== Plasmodium falciparum Zinc finger protein, putative (PF3D7_1009400) ==

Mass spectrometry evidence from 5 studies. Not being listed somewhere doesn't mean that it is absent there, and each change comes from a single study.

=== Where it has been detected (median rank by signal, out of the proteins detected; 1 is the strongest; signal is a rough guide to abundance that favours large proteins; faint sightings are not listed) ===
• cultured cells (Plasmodium falciparum with Homo sapiens) [#980 of 2500 (1 study)]
• stage V gametocytes [#1200 of 2300 (1 study)]
• gametocytes [#1800 of 4300 (1 study)]
• asexual blood stage (Plasmodium falciparum with Homo sapiens) [#2100 of 5900 (1 study)]
• cultured cells [#1700 of 3800 (2 studies, 1400 to 2100)]